Strn Striatin in Rattus norvegicus

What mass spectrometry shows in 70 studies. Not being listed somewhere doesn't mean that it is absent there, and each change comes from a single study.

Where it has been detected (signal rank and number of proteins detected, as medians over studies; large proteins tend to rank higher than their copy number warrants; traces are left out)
- medial prefrontal cortex | #750 of 4500 (1 study)
- nucleus accumbens | #1000 of 5900 (2 studies, 750 to 1400)
- hippocampus | #980 of 4400 (9 studies, middle half 810 to 1200)
- visual cortex | #660 of 1900 (1 study)
- cultured neuronal cells | #1200 of 6300 (1 study)
- thymus | #980 of 3800 (1 study)
- primitive heart tube | #1300 of 7100 (1 study)
- cortical neurons | #1200 of 4700 (1 study)
- medial amygdala | #1100 of 4500 (1 study)
- spinal cord | #1500 of 5500 (4 studies, 890 to 2600)
- brain | #1100 of 3200 (7 studies, 860 to 1700)
- frontal cortex | #1500 of 5800 (2 studies, 1300 to 1700)
- lateral septum | #1200 of 3800 (1 study)
- cerebellar white matter | #1400 of 4900 (1 study)
- heart ventricle | #950 of 2100 (1 study)
- neocortex | #1200 of 3300 (1 study)
- cardiomyocytes | #1200 of 3500 (4 studies, 960 to 2200)
- NR8383 cells | #1300 of 3600 (2 studies, 720 to 1800)
- cerebellum molecular layer | #1500 of 5100 (1 study)
- spleen | #1100 of 2600 (1 study)
- trigeminal ganglion | #1500 of 4800 (1 study)
- blood | #840 of 1400 (1 study)
- heart | #1900 of 6500 (2 studies, 1800 to 2000)
- INS-1E cells | #2300 of 10000 (1 study)
- INS-1 832/13 cells | #1300 of 3200 (1 study)
- heart primordium | #2000 of 7200 (1 study)
- lung | #1700 of 5100 (3 studies, 1400 to 1800)
- cerebral cortex | #1500 of 3900 (1 study)
- C6 cells | #910 of 1300 (1 study)
- oligodendrocyte precursor cells | #1500 of 3400 (1 study)
- neurointermediate lobe of pituitary | #2300 of 7400 (2 studies, 2000 to 2500)
- left atrium | #2000 of 5600 (1 study)
- astrocytes | #1700 of 3700 (1 study)
- right atrium | #2100 of 5700 (1 study)
- left ventricle | #2100 of 5400 (1 study)
- atrial cardiomyocytes | #1900 of 4400 (1 study)
- glomerulus | #2200 of 6200 (1 study)
- cardiac fibroblasts | #1500 of 2800 (1 study)
- R28 cells | #1900 of 4200 (1 study)
- Sertoli cells | #2100 of 4400 (1 study)
- heart left ventricle | #1800 of 3300 (1 study)
- PC12 cells | #2000 of 3900 (1 study)
- bone marrow mesenchymal stromal cells | #2700 of 7300 (1 study)
- right ventricle | #2400 of 5300 (1 study)
- kidney | #2700 of 6200 (4 studies, 1800 to 3200)
- liver | #2200 of 3900 (6 studies, 1700 to 2400)
- testis | #2300 of 4200 (2 studies, 2000 to 2700)
- RCS cells | #2100 of 3400 (1 study)
- INS-1 cells | #2800 of 5000 (1 study)
- submandibular gland | #2700 of 4700 (1 study)
- skeletal muscle | #2300 of 3400 (1 study)
- kidney tubules | #4000 of 5900 (1 study)

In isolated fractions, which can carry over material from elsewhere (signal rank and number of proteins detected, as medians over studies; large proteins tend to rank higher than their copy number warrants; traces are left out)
- striatum, membranes | #470 of 2400 (1 study)
- cultured neurons, membranes | #530 of 2300 (1 study)
- INS-1E cells, cytoplasm | #1500 of 6800 (1 study)
- hippocampus, synaptoneurosomes | #1100 of 3800 (1 study)
- frontal cortex, synaptosomes | #1600 of 6700 (1 study)
- INS-1E cells, membranes | #2100 of 9300 (1 study)

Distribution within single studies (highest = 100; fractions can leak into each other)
- brain 100, spleen 57, lung 35, liver 23, down to skeletal muscle 9
- fractions of INS-1E cells: cytoplasm 100, membranes 54, whole 49, nucleus 21

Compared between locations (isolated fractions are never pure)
- Rattus norvegicus INS-1E cells; cytoplasm vs total lysate: 1.5-fold higher (n=3)
- Rattus norvegicus INS-1E cells; nucleus vs total lysate: 2.5-fold lower (n=3)
- Rattus norvegicus; tubules vs glomeruli, after ex vivo perifusion: 6.5-fold lower (n=3)
- Rattus norvegicus; liver vs brain: 4.6-fold lower (n=8, technical repeats)